## F-box only protein 3 (Fbxo3) in Rattus norvegicus [D4ABP9]

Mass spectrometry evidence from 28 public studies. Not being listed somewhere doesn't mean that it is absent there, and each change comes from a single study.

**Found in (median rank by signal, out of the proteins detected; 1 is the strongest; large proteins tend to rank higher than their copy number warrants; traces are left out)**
- heart ventricle  no. 1100 of 2100 (1 study)
- INS-1E cells  no. 3200 of 10000 (1 study)
- nucleus accumbens  no. 2500 of 5900 (2 studies, 2000 to 2900)
- lateral septum  no. 2000 of 3800 (1 study)
- hippocampus  no. 2600 of 6400 (4 studies, 2400 to 3700)
- medial amygdala  no. 2300 of 4500 (1 study)
- PC12 cells  no. 1900 of 2900 (2 studies, 1100 to 2600)
- prostate  no. 2200 of 3900 (1 study)
- medial prefrontal cortex  no. 2400 of 4500 (1 study)
- heart  no. 2900 of 6700 (1 study)
- cultured neuronal cells  no. 2900 of 6300 (1 study)
- brain  no. 2800 of 6100 (2 studies, 2400 to 3300)
- testis  no. 2400 of 4200 (2 studies, 2000 to 2900)
- spinal cord  no. 2800 of 5500 (2 studies, 1300 to 4300)
- INS-1 832/13 cells  no. 2200 of 3200 (1 study)
- frontal cortex  no. 3100 of 5800 (2 studies, 2900 to 3300)
- neurointermediate lobe of pituitary  no. 3700 of 7400 (2 studies, 3400 to 3900)
- right atrium  no. 4000 of 5700 (1 study)

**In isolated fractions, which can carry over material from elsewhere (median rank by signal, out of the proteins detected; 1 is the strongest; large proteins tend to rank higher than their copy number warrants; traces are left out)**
- INS-1E cells, cytoplasm  no. 1700 of 6800 (1 study)

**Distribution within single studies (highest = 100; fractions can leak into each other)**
- fractions of INS-1E cells: cytoplasm 100, whole 38, nucleus 11, membranes 9

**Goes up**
- angiotumoroid (tumor cells plus microvascular fragments) vs microvascular fragment spheroid [angiotumoroids of primary rat breast tumor cells co-cultured with adipose-derived microvascular fragments in low-attachment culture vs spheroids of rat adipose-derived microvascular fragments grown in low-attachment culture]: 1.6-fold (n=4)

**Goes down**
- thapsigargin 200 nM (16 h) vs untreated [rat INS-1E insulinoma cells]: 1.8-fold (n=2)
- thapsigargin 200 nM (24 h) vs untreated [rat INS-1E insulinoma cells]: 1.7-fold (n=2)

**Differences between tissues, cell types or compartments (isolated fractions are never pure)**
- cytoplasm vs total lysate [Rattus norvegicus INS-1E cells]: 1.9-fold higher (n=3)
- membrane fraction vs total lysate [Rattus norvegicus INS-1E cells]: 5.1-fold lower (n=3)
- nucleus vs total lysate [Rattus norvegicus INS-1E cells]: 3.6-fold lower (n=3)
- skeletal muscle vs heart [Rattus norvegicus]: 2.6-fold higher (n=8, technical repeats)